## RBM15 (RNA-binding protein 15), Homo sapiens (entries 1 to 252 of 756)

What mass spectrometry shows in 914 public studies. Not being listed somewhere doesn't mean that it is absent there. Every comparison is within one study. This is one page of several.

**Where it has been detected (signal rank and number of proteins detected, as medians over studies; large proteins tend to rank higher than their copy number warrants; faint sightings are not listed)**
Flp-In 293 cells; #170 of 7700 (1 study)
HEK293 Flp-In cells; #280 of 8400 (1 study)
D283 Med cells; #520 of 9600 (1 study)
ventricular zone; #290 of 2600 (1 study)
cortical plate; #350 of 2600 (1 study)
OV231 cells; #610 of 7200 (1 study)
JJN-3 cells; #800 of 8400 (1 study)
PEO1 cells; #720 of 6300 (1 study)
alveolar type 2 epithelial cells; #500 of 2600 (1 study)
Flp-In T-REx 293 cells; #920 of 8300 (1 study)
NCI-H929 cells; #960 of 8500 (1 study)
1411H cells; #480 of 2100 (1 study)
MOLT-4 cells; #880 of 5600 (2 studies, 660 to 1100)
NALM-6 cells; #1100 of 8100 (1 study)
KYSE-270 cells; #1100 of 8300 (1 study)
acute myeloid leukemia cells; #840 of 4300 (1 study)
LNCaP AI cells; #1100 of 6700 (1 study)
Huh7 cells (Homo sapiens with MERS coronavirus); #1100 of 6900 (1 study)
fibroblasts (Homo sapiens with Human betaherpesvirus 5); #1100 of 6900 (1 study)
OV81.2 cells; #1100 of 7200 (1 study)
SEM cells; #1200 of 8100 (1 study)
embryonic stem cells; #1100 of 7100 (6 studies, 820 to 3100)
1BR3-hTERT cells; #1200 of 7400 (1 study)
MD55A3 cells; #1200 of 7700 (1 study)
GP2d cells; #1100 of 6200 (1 study)
cancer cell lines; #1200 of 6900 (2 studies, 1100 to 1300)
HEK293T cells (Homo sapiens with Severe acute respiratory syndrome coronavirus 2); #1000 of 5200 (1 study)
293T cells (Homo sapiens with Severe acute respiratory syndrome coronavirus 2); #1300 of 7600 (1 study)
hESC-derived organoids; #1200 of 7200 (1 study)
bone marrow plasma cells; #1100 of 5900 (1 study)
ERα-CALUX cells; #1000 of 4700 (1 study)
SK-N-BE(2) cells (Homo sapiens with Human alphaherpesvirus 3); #1100 of 5600 (1 study)
OCI-Ly1 cells; #1300 of 7900 (1 study)
breast cell lines; #720 of 2300 (1 study)
SNU-C5 cells (Homo sapiens with Escherichia coli); #1400 of 9100 (1 study)
urothelial cells (Homo sapiens with BK polyomavirus); #1300 of 7500 (1 study)
K029A cells; #1200 of 6600 (1 study)
T2 cells; #1100 of 4700 (1 study)
CD34+ hematopoietic stem/progenitor cells; #1300 of 7000 (1 study)
urothelial cells; #1300 of 7500 (1 study)
iPSC-derived cardioids; #1100 of 4600 (1 study)
T-ALL cells; #1100 of 4800 (2 studies, 1000 to 1200)
MAST109 cells; #1500 of 8700 (1 study)
THP-1 cells (Homo sapiens with Semliki Forest virus); #1100 of 4900 (1 study)
RD cells (Homo sapiens with Enterovirus A71); #820 of 2600 (1 study)
iPSC-derived neuronal cells; #1400 of 7600 (1 study)
tumor; #1300 of 6200 (1 study)
VL-17A cells; #1300 of 6100 (1 study)
neural stem cells; #1500 of 8400 (2 studies, 820 to 2200)
LM2 cells; #1400 of 7400 (1 study)
KBM-7 cells; #1400 of 7500 (1 study)
RC-K8 cells; #1500 of 7800 (1 study)
peripheral blood AML blasts; #1200 of 5500 (1 study)
SNU-C5 cells; #1500 of 8000 (1 study)
SU.86.86 cells; #1500 of 7900 (1 study)
1321N1 cells; #1700 of 11000 (1 study)
iPSC-derived neural cells; #1500 of 8300 (1 study)
Ewing sarcoma cells; #1400 of 7300 (1 study)
B cells; #1200 of 4900 (2 studies, 1100 to 1300)
MDA-MB-435 cells; #760 of 2000 (1 study)
UT-7 cells; #1300 of 5900 (1 study)
LP-1 cells; #1500 of 8100 (1 study)
JeKo-1 cells; #1300 of 5500 (1 study)
SW480 and SW620 cells; #1000 of 3700 (1 study)
KCNR cells; #1600 of 8700 (1 study)
T24 cells; #1300 of 5700 (3 studies, 1100 to 3700)
testis; #1100 of 3900 (2 studies, 34 to 2100)
cervical squamous cell carcinoma cells; #1400 of 6300 (1 study)
renal proximal tubular epithelial cells; #1500 of 7500 (1 study)
CD4+ T cells; #1500 of 7700 (3 studies, 680 to 2200)
colorectal adenoma; #1300 of 5200 (2 studies, 630 to 1900)
Mast97 cells; #1700 of 8700 (1 study)
iPSC-derived cardiac cells; #1500 of 6800 (1 study)
embryoid bodies; #1500 of 7200 (1 study)
TIG-3 cells; #1500 of 6700 (1 study)
MCF7 and T47D cells; #1500 of 7400 (1 study)
MEL202 R625G-DEG cells; #1600 of 7900 (1 study)
renal proximal tubular epithelial cells (Homo sapiens with BK polyomavirus); #1500 of 7500 (1 study)
medulloblastoma tumor; #1600 of 8300 (1 study)
Huh7 cells (Homo sapiens with SARS coronavirus); #1500 of 6500 (1 study)
N/TERT-1 keratinocytes; #1500 of 6900 (1 study)
saliva; #590 of 1000 (1 study)
lung adenocarcinoma cells; #1500 of 7100 (2 studies, 450 to 2600)
AML cells; #1400 of 5800 (4 studies, 980 to 3600)
pluripotent stem cells; #1400 of 5600 (1 study)
peripheral blood mononuclear cells; #1500 of 6100 (4 studies, 770 to 3200)
Huh7 cells (Homo sapiens with Severe acute respiratory syndrome coronavirus 2); #1500 of 5900 (2 studies, 1200 to 1700)
medulloblastoma; #1700 of 7700 (2 studies, 1600 to 1700)
TEX cells; #1600 of 6800 (1 study)
breast; #1500 of 5900 (1 study)
stem cell-derived cerebral organoids; #1400 of 5600 (1 study)
CD8+ CAR-T cells; #1500 of 6400 (1 study)
Ishikawa cells; #1600 of 6800 (1 study)
kidney tubular epithelial cells; #1900 of 9200 (1 study)
BT-20 cells; #1700 of 8100 (1 study)
HEL92.1.7 cells; #1500 of 5800 (1 study)
293T cells; #1400 of 5400 (2 studies, 1200 to 1600)
HLE-B3 cells; #1300 of 4600 (1 study)
LS180 cells; #2000 of 11000 (1 study)
IMR-32 cells; #1100 of 3200 (1 study)
Huh7 cells; #1700 of 7300 (10 studies, middle half 1300 to 2300)
LM3 cells; #1400 of 5300 (1 study)
OMM2.3 cells; #1100 of 3300 (1 study)
KMS-34 cells; #1400 of 4700 (1 study)
THP-1 cells; #1400 of 4600 (18 studies, middle half 1100 to 1900)
OE33 cells; #1500 of 5500 (1 study)
OVCAR-3 cells; #1900 of 8700 (2 studies, 860 to 2900)
induced pluripotent stem cells; #1700 of 7300 (17 studies, middle half 1300 to 2500)
HEK293T cells; #1500 of 5600 (40 studies, middle half 1100 to 2200)
HL-60 cells; #1500 of 5700 (3 studies, 1000 to 1900)
intermediate monocytes; #1300 of 4100 (1 study)
MEG-01 cells; #1700 of 7300 (2 studies, 1100 to 2300)
EOL-1 cells; #1600 of 5900 (1 study)
cultured breast cell line; #1700 of 6900 (1 study)
trophectoderm-like cells; #1900 of 8600 (1 study)
SaOS-2 cells; #1500 of 5400 (2 studies, 760 to 2200)
OCI-AML5 cells; #1600 of 5900 (1 study)
OCI-AML2 cells; #1600 of 6100 (1 study)
SCC13 cells; #1400 of 4400 (1 study)
spleen; #1200 of 3200 (1 study)
PLB-985 cells; #1600 of 5900 (1 study)
cultured cancer cells; #1900 of 8300 (1 study)
fibroblasts (Homo sapiens with Murine respirovirus); #1800 of 7300 (1 study)
SKM-1 cells; #1600 of 6000 (1 study)
Hep3B2.1-7 cells; #1700 of 6600 (1 study)
gastric cancer cell lines; #1800 of 7500 (1 study)
A375R cells; #1600 of 5600 (1 study)
RKO cells; #1600 of 5600 (8 studies, middle half 1400 to 1800)
KM12SM cells; #1700 of 6700 (1 study)
COR-L24 cells; #2000 of 8500 (1 study)
HEK293 cells; #1700 of 6200 (42 studies, middle half 1400 to 2200)
regulatory T cells; #1200 of 3100 (1 study)
proximal tubular epithelial cells; #1700 of 6400 (1 study)
HFFF2 cells (Homo sapiens with Human betaherpesvirus 5); #1800 of 6800 (1 study)
SIG-M5 cells; #1700 of 5800 (1 study)
TT cells; #2000 of 8100 (1 study)
iPSC-derived retinal pigment epithelium; #1900 of 7600 (1 study)
NCI-H1568 cells; #1800 of 7200 (1 study)
RS4;11 cells; #1700 of 5800 (1 study)
MDA-MB-468 cells; #1600 of 5600 (5 studies, 1200 to 2100)
KG-1a cells; #1700 of 6000 (1 study)
ML-2 cells; #1700 of 5800 (1 study)
Merkel cell carcinoma xenograft tumor (Homo sapiens with Mus musculus); #2300 of 11000 (1 study)
AMO-1 cells; #1400 of 3900 (2 studies, 1200 to 1600)
U1 cells (Homo sapiens with Human immunodeficiency virus 1); #1800 of 6400 (1 study)
prostate cancer cells; #2000 of 8400 (2 studies, 1500 to 2600)
T-REx-293 cells; #1900 of 7100 (2 studies, 1600 to 2200)
brain microvascular endothelial cells; #1600 of 5100 (4 studies, 1300 to 2800)
HCT-15 cells; #1600 of 5400 (1 study)
pancreatic neuroendocrine neoplasm; #1900 of 7000 (1 study)
KG-1 cells; #1700 of 6000 (1 study)
memory T cells; #1700 of 5500 (1 study)
RCC4 cells; #1800 of 6300 (1 study)
neural progenitor cells; #1900 of 7300 (3 studies, 1600 to 2700)
A2780 cells; #1900 of 7300 (3 studies, 510 to 3000)
conventional CD4+ T cells; #1200 of 3000 (1 study)
Burkitt lymphoma tumor; #1600 of 4900 (1 study)
SK-N-BE(2) cells; #1800 of 6600 (2 studies, 1200 to 2500)
HPB-ALL cells; #1300 of 3200 (1 study)
SH-SY5Y cells; #2000 of 7500 (13 studies, middle half 1600 to 2700)
MelJuSo cells; #1900 of 6700 (1 study)
MOLM-13 cells; #2000 of 7600 (2 studies, 1700 to 2300)
MM6 cells; #1800 of 5900 (1 study)
U937 cells; #1800 of 6100 (4 studies, 1700 to 2000)
glioblastoma cells; #1800 of 6400 (5 studies, 1600 to 2800)
NCI-H292 cells; #1800 of 6000 (1 study)
CD3+ T cells; #1300 of 3100 (1 study)
OPM-2 cells; #2100 of 8100 (1 study)
SET-2 cells; #1800 of 5900 (1 study)
HT-1080 cells; #1900 of 6200 (4 studies, 1600 to 2400)
PNT1A cells; #1700 of 5300 (1 study)
peripheral blood leukemia cells; #1800 of 5600 (3 studies, 1400 to 1800)
naive T cells; #1700 of 5400 (1 study)
NB4 cells; #1700 of 4900 (2 studies, 1600 to 1700)
KM12 cells; #1800 of 5500 (2 studies, 1300 to 2200)
MM.1S cells; #1800 of 5600 (8 studies, middle half 1400 to 2100)
astrocytes (Homo sapiens with Human immunodeficiency virus 1 with Severe acute respiratory syndrome coronavirus 2); #1800 of 5600 (1 study)
PL-21 cells; #1800 of 5700 (1 study)
chorionic villi; #930 of 1500 (1 study)
Mono-Mac-6 cells; #1800 of 6000 (1 study)
HD-MB03 cells; #1600 of 4300 (2 studies, 1000 to 2100)
22Rv1 cells; #1700 of 5100 (8 studies, middle half 1300 to 2000)
PeTa cells; #1400 of 3700 (1 study)
Panc 10.05 cells; #1800 of 5500 (1 study)
Hs 578T cells; #1800 of 5600 (2 studies, 1500 to 2100)
BT-549 cells; #1900 of 5900 (4 studies, 700 to 2100)
H460 cells; #2000 of 6500 (1 study)
K562 cells; #1900 of 6200 (20 studies, middle half 1500 to 2200)
RH36 cells; #1600 of 4300 (1 study)
SNU-423 cells; #2000 of 6600 (1 study)
NCI-H23 cells; #1800 of 5400 (2 studies, 920 to 2700)
SD-1 cells; #1900 of 5700 (1 study)
PSN1 cells; #2300 of 8900 (1 study)
SW1710 cells; #1200 of 2500 (1 study)
U251 cells; #2000 of 6600 (2 studies, 1200 to 2900)
A431 cells; #2200 of 8000 (2 studies, 1900 to 2500)
osteosarcoma cells; #2100 of 7100 (1 study)
prostate cancer organoids; #2100 of 7100 (1 study)
SW1990 cells; #2100 of 7000 (1 study)
VM-Cub-1 cells; #1200 of 2400 (1 study)
HSMM-C3 cells; #1600 of 4100 (1 study)
ME-1 cells; #1900 of 5800 (1 study)
NB1 cells; #2300 of 8300 (2 studies, 1600 to 3000)
iPSC-derived myoblasts; #1900 of 5700 (1 study)
A549 cells (Homo sapiens with Influenza B virus); #1800 of 5300 (1 study)
fibroblasts; #2100 of 7000 (4 studies, 1800 to 2600)
RD cells; #2200 of 7700 (2 studies, 1700 to 2700)
SW620 cells; #2100 of 6700 (4 studies, 1700 to 2200)
colon organoids; #2200 of 7500 (1 study)
MO3.13 cells; #1200 of 2400 (2 studies, 1100 to 1400)
P12-ICHIKAWA cells; #1500 of 3300 (1 study)
KM12C cells; #2100 of 6800 (1 study)
ARPE-19 cells; #2100 of 6600 (2 studies, 2000 to 2100)
neural stem cell spheroids; #1300 of 2600 (1 study)
HBLAK cells; #1300 of 2400 (1 study)
pericytes; #2100 of 6500 (1 study)
HMC3 cells; #2300 of 8100 (2 studies, 2300 to 2400)
CHME3 cells; #1600 of 3800 (1 study)
SK-BR-3 cells; #1900 of 5600 (3 studies, 1700 to 2000)
induced regulatory T cells; #1500 of 3500 (1 study)
CD8+ T cells; #1300 of 2600 (1 study)
HCT116 cells; #2000 of 5700 (28 studies, middle half 1800 to 2300)
Expi293F cells; #1500 of 3400 (1 study)
HAP1 cells; #2200 of 7100 (11 studies, middle half 1100 to 2400)
pleura; #1900 of 5500 (1 study)
aortic smooth muscle cells; #1900 of 5300 (1 study)
HFFF-TERT fibroblasts (Homo sapiens with Human betaherpesvirus 5); #2200 of 7000 (2 studies, 1700 to 2700)
low-grade serous ovarian carcinoma cell lines; #1900 of 5500 (1 study)
DKFZ-BT66 cells; #2000 of 5700 (1 study)
pelvis bone marrow; #1900 of 5500 (1 study)
OVCAR-8 cells; #2100 of 6300 (2 studies, 1600 to 2600)
MDA-MB-231-LM2 cells; #2000 of 5600 (1 study)
NCI-H660 cells; #2600 of 9500 (1 study)
H9 embryonic stem cells; #1800 of 4600 (1 study)
HUVEC-CS cells; #2000 of 5900 (1 study)
THP-1 macrophages (Homo sapiens with Vaccinia virus); #2300 of 7200 (1 study)
Calu-3 cells (Homo sapiens with Severe acute respiratory syndrome coronavirus 2); #2300 of 7400 (4 studies, 1900 to 3600)
UM-UC-3 cells; #1700 of 4100 (2 studies, 1500 to 2000)
luminal progenitor cells; #2000 of 5800 (1 study)
liver sinusoidal endothelial cells; #2200 of 6800 (1 study)
HK-2 cells; #1800 of 4600 (2 studies, 1600 to 2000)
chronic lymphocytic leukemia cells; #1700 of 3800 (3 studies, 970 to 1800)
Ramos cells; #2000 of 5500 (4 studies, 1400 to 4800)
SUP-T1 cells; #1500 of 3100 (1 study)
Kasumi-1 cells; #1900 of 5000 (2 studies, 1700 to 2100)
KARPAS-45 cells; #1600 of 3400 (1 study)
SK-MEL-28 cells; #2300 of 7000 (2 studies, 2000 to 2500)
skeletal muscle; #1900 of 5100 (1 study)
EA.hy926 cells; #2400 of 7900 (2 studies, 2200 to 2600)
breast tumor; #1900 of 4700 (4 studies, 1400 to 2700)
OKF6/TERT1 cells; #1700 of 4100 (1 study)
midbrain organoids; #1800 of 4400 (2 studies, 1700 to 1900)